**RPT5A, 26S proteasome regulatory subunit 6A homolog A, Arabidopsis thaliana**

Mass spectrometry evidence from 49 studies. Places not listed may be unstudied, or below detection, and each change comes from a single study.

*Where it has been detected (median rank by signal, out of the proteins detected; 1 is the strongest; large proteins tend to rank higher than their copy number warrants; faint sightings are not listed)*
• mature pollen [#160 of 3700 (1 study)]
• cell suspension culture [#250 of 4800 (1 study)]
• embryo [#230 of 1900 (1 study)]
• cultured cells [#510 of 3500 (3 studies, 300 to 1100)]
• seed [#610 of 4600 (2 studies, 480 to 730)]
• seedling [#560 of 3800 (11 studies, middle half 380 to 830)]
• leaf [#590 of 3100 (6 studies, 280 to 1200)]
• root [#850 of 5700 (6 studies, 280 to 4800)]
• leaf epidermis (Arabidopsis thaliana with Fusarium graminearum) [#750 of 3600 (1 study)]
• leaf epidermis [#790 of 3700 (1 study)]
• seedling (Arabidopsis thaliana with Actinacidiphila cocklensis) [#670 of 2400 (1 study)]
• seedling (Arabidopsis thaliana with Actinacidiphila bryophytorum) [#710 of 2400 (1 study)]
• shoot [#1200 of 4400 (5 studies, 390 to 3200)]
• rosette [#1300 of 4600 (2 studies, 930 to 1600)]
• whole plant [#1400 of 4800 (4 studies, 340 to 2300)]

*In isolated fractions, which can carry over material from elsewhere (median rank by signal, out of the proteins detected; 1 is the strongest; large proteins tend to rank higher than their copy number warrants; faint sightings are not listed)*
• cultured cells, clathrin-coated vesicles [#64 of 3400 (1 study)]
• cell suspension culture, soluble fraction [#210 of 6000 (1 study)]
• seed, polysomes [#260 of 5300 (1 study)]
• cotyledon, soluble fraction [#270 of 1800 (1 study)]
• seed, monosomes [#710 of 6300 (1 study)]
• inflorescence, nuclei-enriched extract [#510 of 3200 (1 study)]
• chloroplasts [#680 of 3700 (1 study)]

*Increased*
• G. diazotrophicus PAL5 volatiles (21 days) vs no volatiles, in roots of Arabidopsis thaliana seedlings: 2.6× (n=3)
• nitrogen starvation vs control with nitrogen, in atg7 knockout, in Arabidopsis thaliana plants: 1.7× (n=4)

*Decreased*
• 72 h vs 48 h after imbibition, in seeds of Arabidopsis thaliana Col-0: 1.7× (n=3)
• Cvi-0 vs Col-0, imbibed seeds, monosomal fraction, in seeds of Arabidopsis thaliana accession Cvi-0 vs seeds of Arabidopsis thaliana accession Col-0: 2.4× (n=3)
• Cvi-0 vs Col-0, imbibed seeds, polysomal fraction, in seeds of Arabidopsis thaliana accession Cvi-0 vs seeds of Arabidopsis thaliana accession Col-0: 2.7× (n=3)

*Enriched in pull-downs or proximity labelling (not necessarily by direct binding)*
• YFP-RH3 pull-down vs untransformed control, Pst DC3000 hrcC- inoculated, in anti-GFP pull-downs from leaves of adult Arabidopsis thaliana plants inoculated with Pseudomonas syringae pv. tomato DC3000 hrcC-: 3.6× (n=3)
• YFP-RH3 pull-down vs untransformed control, Pst DC3000 (HopZ1a) inoculated, in anti-GFP pull-downs from leaves of adult Arabidopsis thaliana plants inoculated with Pseudomonas syringae pv. tomato DC3000 (HopZ1a): 5× (n=3)
• PAG1 pull-down vs untagged Col-0 control, both without ATP, in affinity purifications from Arabidopsis thaliana seedlings: 13× (n=3)
• RPT4a pull-down vs untagged Col-0 control, both without ATP, in affinity purifications from Arabidopsis thaliana seedlings: 76× (n=3)
• RPT4b pull-down vs untagged Col-0 control, both without ATP, in affinity purifications from Arabidopsis thaliana seedlings: 45× (n=3)
• PAG1 pull-down vs untagged Col-0 control, both with ATP, in affinity purifications from Arabidopsis thaliana seedlings: 35× (n=3)
• RPT4a pull-down vs untagged Col-0 control, both with ATP, in affinity purifications from Arabidopsis thaliana seedlings: 120× (n=3)
• 3HA-FBW2 pull-down vs Col-0 control, in anti-HA immunoprecipitates from Arabidopsis thaliana seedlings: quantified only in FBW2 bait (n=4)
• 3HA-FBW2 pull-down in ago1-27 mutant vs Col-0 control, in anti-HA immunoprecipitates from Arabidopsis thaliana seedlings: quantified only in FBW2 in ago1-27 (n=4)

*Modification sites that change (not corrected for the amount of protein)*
• K131 ubiquitination (K-ε-GG) (Q9SEI2): dexamethasone (10 µM, 6 h, VND7 induction) vs mock, in VND7-VP16-GR line, in 10-day-old Arabidopsis thaliana seedlings: 2.1× lower (n=4)
• K54 ubiquitination (K-ε-GG) (Q9SEI2): dexamethasone (10 µM, 6 h, VND7 induction) vs mock, in VND7-VP16-GR line, in 10-day-old Arabidopsis thaliana seedlings: 1.7× lower (n=4)